## Glycine max Translation machinery-associated protein 22 (I1L1H6)

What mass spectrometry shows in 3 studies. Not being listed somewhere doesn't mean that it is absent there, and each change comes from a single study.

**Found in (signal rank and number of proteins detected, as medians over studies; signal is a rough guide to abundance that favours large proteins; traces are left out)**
- seed	#1000 of 3500 (1 study)
- alternative protein food	#3000 of 4300 (1 study)
- leaf	#4300 of 7200 (1 study)